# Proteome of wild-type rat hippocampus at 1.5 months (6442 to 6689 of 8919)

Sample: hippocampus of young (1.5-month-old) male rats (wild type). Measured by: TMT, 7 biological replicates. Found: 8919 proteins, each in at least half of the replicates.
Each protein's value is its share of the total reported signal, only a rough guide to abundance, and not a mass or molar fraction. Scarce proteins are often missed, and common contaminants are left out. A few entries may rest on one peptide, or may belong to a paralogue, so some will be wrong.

| rank | gene | protein id | name | amount (ppm) |
| --- | --- | --- | --- | --- |
| 6442 | Dbr1 | B2RYJ2 |  | 6 |
| 6443 | Rcbtb2 | Q6P798 | RCC1 and BTB domain-containing protein 2 | 6 |
| 6444 | Sts | G3V9E5 | Steroid sulfatase | 6 |
| 6445 | Arhgef40 | A0A0G2JZE7 | Rho guanine nucleotide exchange factor 40 | 6 |
| 6446 | Sra1 | G3V8C6 | Steroid receptor RNA activator 1 | 6 |
| 6447 | Dnase2 | Q9QZK8 | Deoxyribonuclease-2-alpha | 6 |
| 6448 | Qtrt2 | M0RB91 |  | 6 |
| 6449 | Stom | Q5XI04 | Stomatin | 6 |
| 6450 | Fuom | D4ACG8 | Fucose mutarotase | 6 |
| 6451 | Wdr70 | Q5EB92 | WD repeat-containing protein 70 | 6 |
| 6452 | Unc5d | F1LW30 | Netrin receptor UNC5D | 6 |
| 6453 | Dynlt1 | Q9Z336 | Dynein light chain Tctex-type 1 | 6 |
| 6454 | Prelid3a | D3ZAN9 | PRELI domain containing 3A | 6 |
| 6455 | Scap | A2RRU4 | Sterol regulatory element-binding protein cleavage-activating protein | 6 |
| 6456 | Pbld | Q68G31 | Phenazine biosynthesis-like domain-containing protein | 6 |
| 6457 | Fhl3 | D3ZPF0 | Four and a half LIM domains 3 | 6 |
| 6458 | Hoga1 | D4A2K1 | 4-hydroxy-2-oxoglutarate aldolase, mitochondrial | 6 |
| 6459 | Rims3 | G3V7H4 |  | 5.9 |
| 6460 | Tbc1d12 | M0R7T9 | TBC1 domain family member 12 | 5.9 |
| 6461 | Pklr | P12928 | Pyruvate kinase PKLR | 5.9 |
| 6462 | Slc25a35 | B0BNI6 |  | 5.9 |
| 6463 | Dnajc30 | B2RYV0 |  | 5.9 |
| 6464 | Ccn3 | Q9QZQ5 | CCN family member 3 | 5.9 |
| 6465 | Pak4 | B5DF62 | non-specific serine/threonine protein kinase | 5.9 |
| 6466 | Rnf39 | Q920M2 | RING finger protein 39 | 5.9 |
| 6467 | Dnal4 | Q5PPH7 | Dynein light chain | 5.9 |
| 6468 | Secisbp2l | D4A7V0 | SECIS binding protein 2-like | 5.9 |
| 6469 | Guf1 | D3ZHF8 | GTP binding elongation factor GUF1 | 5.9 |
| 6470 | Mpv17 | F1LNG8 | Mitochondrial inner membrane protein Mpv17 | 5.9 |
| 6471 | Tmem126b | B2RZD2 | Complex I assembly factor TMEM126B, mitochondrial | 5.9 |
| 6472 | Grin3a | A0A096MIS4 | Glutamate receptor | 5.9 |
| 6473 | Tapbp | Q99JC6 | TAP binding protein | 5.9 |
| 6474 | Nudt13 | M0R515 | NAD(P)H pyrophosphatase NUDT13, mitochondrial | 5.9 |
| 6475 | Rbm33 | D3ZTA8 | RNA-binding protein 33 | 5.9 |
| 6476 | Serpinf2 | F7FHF3 | Serpin family F member 2 | 5.9 |
| 6477 | Kics2 | D3ZH50 | KICSTOR subunit 2 | 5.9 |
| 6478 | Myorg | D4AE63 | Myogenesis-regulating glycosidase | 5.9 |
| 6479 | Cd55 | A0A0G2QC50 |  | 5.9 |
| 6480 | Cyp4b1 | P15129 | Cytochrome P450 4B1 | 5.9 |
| 6481 | Sema3e | A0A0G2K377 |  | 5.9 |
| 6482 | Shb | D3ZN31 | SH2 domain containing adaptor protein B | 5.9 |
| 6483 | Pts | P27213 | 6-pyruvoyl tetrahydrobiopterin synthase | 5.8 |
| 6484 | Slc41a3 | A0A0G2K1G1 | Solute carrier family 41 member | 5.8 |
| 6485 | Josd2 | D4AD44 | Josephin-2 | 5.8 |
| 6486 | Sde2 | A0A0G2KA69 | Replication stress response regulator SDE2 | 5.8 |
| 6487 | Map4 | Q5M7W5 | Microtubule-associated protein 4 | 5.8 |
| 6488 | Cwc22 | F1LY38 | Pre-mRNA-splicing factor CWC22 homolog | 5.8 |
| 6489 | Nudt4 | Q99MY2 | Diphosphoinositol polyphosphate phosphohydrolase 2 | 5.8 |
| 6490 | Mettl17 | D3Z930 | Ribosome assembly protein METTL17, mitochondrial | 5.8 |
| 6491 | Zfp366 | D4A715 | Zinc finger protein 366 | 5.8 |
| 6492 | Tubgcp6 | D4A709 | Gamma-tubulin complex component 6 | 5.8 |
| 6493 | Irf2bp2 | M0R9Z5 |  | 5.8 |
| 6494 | Exosc4 | D4A4Y0 | Exosome complex component RRP41 | 5.8 |
| 6495 | Dnaaf10 | B1WC85 | Dynein axonemal assembly factor 10 | 5.8 |
| 6496 | Tmem222 | B0BNM0 | Tmem222 protein | 5.8 |
| 6497 | Fam163b | D3Z988 | Family with sequence similarity 163, member B | 5.8 |
| 6498 | Car7 | B2RZ61 |  | 5.8 |
| 6499 | Tax1bp3 | A0A1W2Q5Z6 | Tax1-binding protein 3 | 5.7 |
| 6500 | Icoslg | F1LVL2 | Inducible T-cell co-stimulator ligand | 5.7 |
| 6501 | Grm6 | P35349 | Metabotropic glutamate receptor 6 | 5.7 |
| 6502 | Klhl2 | A0A0A0MY35 | Kelch-like protein 2 | 5.7 |
| 6503 | Ripk2 | G3V783 | Receptor-interacting serine/threonine-protein kinase 2 | 5.7 |
| 6504 | Mt1 | P02803 | Metallothionein-1 | 5.7 |
| 6505 | Ptprj | E9PTB7 | Receptor-type tyrosine-protein phosphatase eta | 5.7 |
| 6506 | Ctsc | P80067 | Dipeptidyl peptidase 1 | 5.7 |
| 6507 | Clgn | D3ZFS2 | Calmegin | 5.7 |
| 6508 | Coch | B1H259 | Cochlin | 5.7 |
| 6509 | Cops9 | B5DFN0 | COP9 signalosome complex subunit 9 | 5.7 |
| 6510 | Alg10b | O88788 | Dol-P-Glc:Glc(2)Man(9)GlcNAc(2)-PP-Dol alpha-1,2-glucosyltransferase | 5.7 |
| 6511 | Pon1 | P55159 | Serum paraoxonase/arylesterase 1 | 5.7 |
| 6512 | Casp9 | Q9JHK1 | Caspase-9 | 5.7 |
| 6513 | Hpgds | O35543 | Hematopoietic prostaglandin D synthase | 5.7 |
| 6514 | Tut7 | D3ZKR9 | RNA uridylyltransferase | 5.7 |
| 6515 | Tcaf1 | D3Z8A4 | TRPM8 channel-associated factor 1 | 5.7 |
| 6516 | Atp1b1 | A0A096MJI9 | Sodium/potassium-transporting ATPase subunit beta | 5.7 |
| 6517 | Lingo3 | D3ZW19 | Leucine rich repeat and Ig domain containing 3 | 5.7 |
| 6518 | Lpcat2 | P0C1Q3 | Lysophosphatidylcholine acyltransferase 2 | 5.6 |
| 6519 | Klhdc2 | Q3KRE6 | Kelch domain-containing protein 2 | 5.6 |
| 6520 | Pde8b | Q76KC5 | Phosphodiesterase | 5.6 |
| 6521 | Sh2d3c | A0A0G2JYH7 | SH2 domain containing 3C | 5.6 |
| 6522 | Dync1li2 | Q5D023 | Dynein light intermediate chain | 5.6 |
| 6523 | Eif4ebp2 | Q497A9 |  | 5.6 |
| 6524 | Foxg1 | Q00939 | Forkhead box protein G1 | 5.6 |
| 6525 | Ric1 | D4A224 | Protein RIC1 homolog | 5.6 |
| 6526 | Sap30bp | B5DFL5 | SAP30 binding protein | 5.6 |
| 6527 | Lama3 | A0A1B0GWV1 |  | 5.6 |
| 6528 | Nr2c2 | P55094 | Nuclear receptor subfamily 2 group C member 2 | 5.6 |
| 6529 | Ecd | D3ZA55 | Ecdysoneless cell cycle regulator | 5.6 |
| 6530 | Csf1r | A0A0G2KBC4 | receptor protein-tyrosine kinase | 5.6 |
| 6531 | C17h5orf24 | M0R469 | Similar to human chromosome 5 open reading frame 24 | 5.6 |
| 6532 | Srbd1 | D4A9B0 | S1 RNA-binding domain-containing protein 1 | 5.6 |
| 6533 | Gpr160 | Q66H29 | Probable G-protein coupled receptor 160 | 5.6 |
| 6534 | Cggbp1 | D4ADB4 | CGG triplet repeat binding protein 1 | 5.6 |
| 6535 | Nwd1 | A0A0G2JWP6 | SIN3 transcription regulator family member B | 5.5 |
| 6536 | Dnajc21 | A0A0G2QC19 | DnaJ heat shock protein family (Hsp40) member C21 | 5.5 |
| 6537 | Brd3 | D3ZWU1 | Bromodomain containing 3 | 5.5 |
| 6538 | Phf20l1 | Q4V9H5 | PHD finger protein 20-like protein 1 | 5.5 |
| 6539 | Ahdc1 | D4A5R3 | AT hook, DNA binding motif, containing 1 | 5.5 |
| 6540 | Gna14 | Q5EAP4 | Guanine nucleotide-binding protein subunit alpha | 5.5 |
| 6541 | Itgb1bp1 | B5DFL3 |  | 5.5 |
| 6542 | Slc25a26 | D4A6Y6 | Mitochondrial S-adenosylmethionine carrier protein | 5.5 |
| 6543 | Sigmar1 | Q9R0C9 | Sigma non-opioid intracellular receptor 1 | 5.5 |
| 6544 | Cdh5 | F1M7E5 | Cadherin-5 | 5.5 |
| 6545 | Syndig1 | Q58DZ9 | Synapse differentiation-inducing gene protein 1 | 5.5 |
| 6546 | Trmt5 | F1LYK6 | tRNA (guanine(37)-N1)-methyltransferase | 5.5 |
| 6547 | Rbp4 | P04916 | Retinol-binding protein 4 | 5.5 |
| 6548 | Steep1 | D4A067 | STING ER exit protein | 5.5 |
| 6549 | Pus7 | D4ADZ9 | Pseudouridylate synthase 7 homolog | 5.5 |
| 6550 | Elovl4 | D4ACH5 | Elongation of very long chain fatty acids protein 4 | 5.5 |
| 6551 | Cox18 | D4A568 | Cytochrome c oxidase assembly factor COX18 | 5.5 |
| 6552 | Tbc1d1 | D4AC16 | TBC1 domain family member 1 | 5.5 |
| 6553 | Rgs8 | A0A0G2K6Y1 | Regulator of G-protein signaling 8 | 5.5 |
| 6554 | Vps54 | G3V6Z1 | Vacuolar protein sorting-associated protein 54 | 5.5 |
| 6555 | Mrps12 | D3ZQX3 | Small ribosomal subunit protein uS12m | 5.5 |
| 6556 | Dnmt1 | F1LQT9 | DNA (cytosine-5)-methyltransferase | 5.5 |
| 6557 | Rbm12b | D3ZM54 | RNA binding motif protein 12B | 5.5 |
| 6558 | Itprid2 | D3ZLC3 | ITPR interacting domain containing 2 | 5.4 |
| 6559 | Lrrc4 | Q45R42 | Leucine-rich repeat-containing protein 4 | 5.4 |
| 6560 | Tap2 | Q6MGA3 | Antigen peptide transporter 2 | 5.4 |
| 6561 | Synj2 | F1LPP1 | Synaptojanin-2 | 5.4 |
| 6562 | Arrb2 | P29067 | Beta-arrestin-2 | 5.4 |
| 6563 | Pigx | Q60GF7 | GPI alpha-1,4-mannosyltransferase I, stabilizing subunit | 5.4 |
| 6564 | Akr1c1 | Q3MHS3 | Aldo-keto reductase family 1, member C1 | 5.4 |
| 6565 | Ctnnbip1 | Q4KM58 | Beta-catenin-interacting protein 1 | 5.4 |
| 6566 | Dusp19 | D4A8F3 |  | 5.4 |
| 6567 | Ctdnep1 | Q3B7T6 | CTD nuclear envelope phosphatase 1 | 5.4 |
| 6568 | Sirpa | Q499T3 | Tyrosine-protein phosphatase non-receptor type substrate 1 | 5.4 |
| 6569 | Ankrd27 | A0A0G2K7U7 | Ankyrin repeat domain 27 | 5.4 |
| 6570 | Kcnh2 | O08962 | Voltage-gated inwardly rectifying potassium channel KCNH2 | 5.4 |
| 6571 | Bop1 | Q562C2 | Ribosome biogenesis protein BOP1 | 5.4 |
| 6572 | Parg | G3V8M8 | poly(ADP-ribose) glycohydrolase | 5.4 |
| 6573 | Plpp1 | O08564 | Phospholipid phosphatase 1 | 5.4 |
| 6574 | Med17 | D4ABU0 | Mediator of RNA polymerase II transcription subunit 17 | 5.4 |
| 6575 | Tep1 | A0A0G2JT33 | Telomerase protein component 1 | 5.4 |
| 6576 | Thbs1 | M0R979 |  | 5.4 |
| 6577 | Nelfcd | M0RAI9 | Negative elongation factor complex member C/D | 5.4 |
| 6578 | Notch1 | Q07008 | Neurogenic locus notch homolog protein 1 | 5.4 |
| 6579 | Bst2 | Q811A2 | Bone marrow stromal antigen 2 | 5.4 |
| 6580 | Rnf114 | Q6J2U6 | E3 ubiquitin-protein ligase RNF114 | 5.3 |
| 6581 | Pld4 | G3V904 | Phospholipase D family, member 4 | 5.3 |
| 6582 | Sh3rf1 | Q71F54 | E3 ubiquitin-protein ligase SH3RF1 | 5.3 |
| 6583 | Tlcd4 | D4AAE5 | TLC domain containing 4 | 5.3 |
| 6584 | C2 | Q6MG73 | Complement C2 | 5.3 |
| 6585 | Tmem69 | B1WBX2 | Transmembrane protein 69 | 5.3 |
| 6586 | Pusl1 | A0A0G2K730 | tRNA pseudouridine synthase | 5.3 |
| 6587 | Smug1 | Q811Q1 | Single-strand selective monofunctional uracil-DNA glycosylase | 5.3 |
| 6588 | Myrf | D4A352 | Myelin regulatory factor | 5.3 |
| 6589 | Ptprb | A0A0G2K2W0 | protein-tyrosine-phosphatase | 5.3 |
| 6590 | Pde8a | Q76KC6 | Phosphodiesterase | 5.3 |
| 6591 | Sin3b | B0BNJ0 |  | 5.3 |
| 6592 | Dscaml1 | D3ZPL7 | Cell adhesion molecule DSCAML1 | 5.3 |
| 6593 | Psmb10 | Q4KM35 | Proteasome subunit beta type-10 | 5.3 |
| 6594 | Trmt6 | D3ZVK3 | tRNA (adenine(58)-N(1))-methyltransferase non-catalytic subunit TRM6 | 5.3 |
| 6595 | Mphosph9 | D3Z9C8 |  | 5.3 |
| 6596 | Osbpl10 | F1LWM8 | Oxysterol-binding protein | 5.3 |
| 6597 | Atp2a3 | A0A0G2K9N9 | Calcium-transporting ATPase | 5.3 |
| 6598 | N4bp3 | Q3LUD3 | Nedd4 binding protein 3 | 5.3 |
| 6599 | Cttnbp2nl | D4A8X8 | CTTNBP2 N-terminal like | 5.3 |
| 6600 | Ano6 | A0A0G2K1M7 |  | 5.3 |
| 6601 | Ccnh | Q9R1A0 | Cyclin-H | 5.3 |
| 6602 | Grpr | P52500 | Gastrin-releasing peptide receptor | 5.3 |
| 6603 | Slc35f6 | Q5RKH7 | Solute carrier family 35 member F6 | 5.3 |
| 6604 | Mpzl1 | Q6AYT8 | Myelin protein zero-like protein 1 | 5.3 |
| 6605 | Taf9 | A0A096MIX8 |  | 5.3 |
| 6606 | Gorab | B1H222 | RAB6-interacting golgin | 5.3 |
| 6607 | Kifc3 | A1A5P4 | Kinesin-like protein | 5.3 |
| 6608 | Zfp385b | D3ZHY2 | Zinc finger protein 385B | 5.3 |
| 6609 | Cox11 | M0RE03 |  | 5.3 |
| 6610 | Tnip1 | D3ZHV1 | TNFAIP3 interacting protein 1 | 5.3 |
| 6611 | Mocs2 | Q6AY59 | Molybdopterin synthase catalytic subunit | 5.3 |
| 6612 | Rsrc1 | Q5PPJ2 | Serine/Arginine-related protein 53 | 5.3 |
| 6613 | Ralgps2 | Q0VGK1 | Ralgps2 protein | 5.3 |
| 6614 | Nipa1 | F1M5J3 | NIPA magnesium transporter 1 | 5.2 |
| 6615 | Jph2 | Q2PS20 | Junctophilin-2 | 5.2 |
| 6616 | Pcf11 | D3ZY40 | Pre-mRNA cleavage complex 2 protein Pcf11 | 5.2 |
| 6617 | Igh-1a | P20761 | Ig gamma-2B chain C region | 5.2 |
| 6618 | Ttc27 | D3ZTG2 | Tetratricopeptide repeat protein 27 | 5.2 |
| 6619 | Fcgbp | D3ZJF8 | Mucin-2 | 5.2 |
| 6620 | Mbd2 | D4A986 | Methyl-CpG binding domain protein 2 | 5.2 |
| 6621 | Mtrf1l | Q4V7E5 | Peptide chain release factor 1-like, mitochondrial | 5.2 |
| 6622 | G6pc3 | Q6AZ83 | Glucose-6-phosphatase 3 | 5.2 |
| 6623 | Pnma8a | D3ZA53 | PNMA family member 8A | 5.2 |
| 6624 | Zfr2 | D4A148 |  | 5.2 |
| 6625 | Wdr55 | Q6QI75 | WD repeat-containing protein 55 | 5.2 |
| 6626 | Echdc2 | D3ZIL6 | Enoyl CoA hydratase domain containing 2 | 5.2 |
| 6627 | C9h2orf72 | D4A6R4 | Similar to human chromosome 2 open reading frame 72 | 5.2 |
| 6628 | Sharpin | Q9EQL9 | Sharpin | 5.2 |
| 6629 | Hhatl | D4A9P9 | Hedgehog acyltransferase-like | 5.2 |
| 6630 | Minar2 | A0A0G2JZK9 | Membrane integral NOTCH2 associated receptor 2 | 5.2 |
| 6631 | Cdk13 | F1M1X9 | Cyclin-dependent kinase 13 | 5.2 |
| 6632 | Paqr8 | Q6AY03 | Progestin and adipoQ receptor family member 8 | 5.2 |
| 6633 | Arl5a | P51646 | ADP-ribosylation factor-like protein 5A | 5.2 |
| 6634 | Ypel5 | D4A4Q3 | Protein yippee-like | 5.2 |
| 6635 | Supt4h1 | B5DEM7 | SPT4 homolog, DSIF elongation factor subunit | 5.2 |
| 6636 | Osgepl1 | Q4V7F3 | tRNA N6-adenosine threonylcarbamoyltransferase, mitochondrial | 5.2 |
| 6637 | LOC100910979 | M0RAS6 |  | 5.2 |
| 6638 | Pdzd2 | F1M785 | PDZ domain containing 2 | 5.2 |
| 6639 | Klhdc7a | M0R439 | Kelch domain containing 7A | 5.2 |
| 6640 | Th | P04177 | Tyrosine 3-monooxygenase | 5.2 |
| 6641 | Dner | A0A1W2Q656 | Delta and Notch-like epidermal growth factor-related receptor | 5.1 |
| 6642 | Asf1a | A0A0G2JTI3 |  | 5.1 |
| 6643 | Faxc | D3ZAT9 | Failed axon connections homolog | 5.1 |
| 6644 | Nr2c2ap | Q4KM83 |  | 5.1 |
| 6645 | Nat8l | D3ZVU9 | N-acetylaspartate synthetase | 5.1 |
| 6646 | Fam83c | M0R501 | Family with sequence similarity 83, member C | 5.1 |
| 6647 | Zmynd11 | F7EXH3 | Zinc finger, MYND-type containing 11 | 5.1 |
| 6648 | Rcsd1 | A0A0G2K7I4 | RCSD domain containing 1 | 5.1 |
| 6649 | Ggcx | O88496 | Vitamin K-dependent gamma-carboxylase | 5.1 |
| 6650 | Dusp12 | Q9JIM4 | Dual specificity protein phosphatase 12 | 5.1 |
| 6651 | Ap1ar | A0A0G2K0K6 | Adaptor-related protein complex 1 associated regulatory protein | 5.1 |
| 6652 | Lpar1 | P61794 | Lysophosphatidic acid receptor 1 | 5.1 |
| 6653 | Ric8b | Q80ZG0 | Chaperone Ric-8B | 5.1 |
| 6654 | Rab3il1 | Q99NH3 | Guanine nucleotide exchange factor for Rab-3A | 5.1 |
| 6655 | Tmem131 | F1M5G8 | Transmembrane protein 131 | 5.1 |
| 6656 | Btbd1 | Q5RKI2 | BTB (POZ) domain containing 1 | 5.1 |
| 6657 | Nphp1 | D3ZJ87 | Nephrocystin-1 | 5.1 |
| 6658 | Sppl2a | A0A0G2JYA3 | Signal peptide peptidase-like 2A | 5.1 |
| 6659 | Patl1 | B5DF93 | Protein PAT1 homolog 1 | 5.1 |
| 6660 | Fgd1 | M0R6Q4 |  | 5.1 |
| 6661 | C13h2orf76 | M0R9J6 | Similar to chromosome 2 open reading frame 76 | 5.1 |
| 6662 | Msrb1 | A0A0G2K906 | Methionine-R-sulfoxide reductase B1 | 5.1 |
| 6663 | Ten1 | A0A0G2JZI8 |  | 5.1 |
| 6664 | Evpl | G3V765 | Envoplakin | 5.1 |
| 6665 | Pard6a | Q6B4M5 | Partitioning defective 6 homolog alpha | 5.1 |
| 6666 | Osbpl7 | A0A0G2K0D5 |  | 5.1 |
| 6667 | Aox1 | Q9Z0U5 | Aldehyde oxidase 1 | 5.1 |
| 6668 | Rpusd2 | D4ACD4 | RNA pseudouridine synthase domain containing 2 | 5.1 |
| 6669 | Uevld | F1M0M3 | UEV and lactate/malate dehyrogenase domains | 5.1 |
| 6670 | LOC103694210 | A0A0G2JW13 |  | 5.1 |
| 6671 | Cobl | D3ZUI5 | Protein cordon-bleu | 5.1 |
| 6672 | Qsox2 | D3ZP13 | Sulfhydryl oxidase | 5 |
| 6673 | Nudt1 | P53369 | Oxidized purine nucleoside triphosphate hydrolase | 5 |
| 6674 | Lrrc57 | F8WFF9 |  | 5 |
| 6675 | Rabepk | Q4V8F4 | Rab9 effector protein with kelch motifs | 5 |
| 6676 | Arhgap10 | D4AB50 | Rho GTPase activating protein 10 | 5 |
| 6677 | Kif17 | D3ZYC9 | Kinesin family member 17 | 5 |
| 6678 | Kifc1 | Q5XI63 | Kinesin-like protein KIFC1 | 5 |
| 6679 | Necab3 | D3ZKY0 | E2F transcription factor 1 | 5 |
| 6680 | Enpp1 | Q924C3 | Ectonucleotide pyrophosphatase/phosphodiesterase family member 1 | 5 |
| 6681 | Atp23 | M0R4I7 | Mitochondrial inner membrane protease ATP23 | 5 |
| 6682 | Nde1 | Q9ES39 | Nuclear distribution protein nudE homolog 1 | 5 |
| 6683 | Rab40c | Q6Y2E6 | small monomeric GTPase | 5 |
| 6684 | Trak2 | A0A0G2K434 |  | 5 |
| 6685 | Ninj2 | Q9JHE8 | Ninjurin-2 | 5 |
| 6686 | Ccdc59 | D4ADF2 | Coiled-coil domain containing 59 | 5 |
| 6687 | Mtfmt | Q5I0C5 | Methionyl-tRNA formyltransferase, mitochondrial | 5 |
| 6688 | Osbpl3 | D3ZHZ3 | Oxysterol-binding protein | 5 |
| 6689 | Pex2 | P24392 | Peroxisome biogenesis factor 2 | 5 |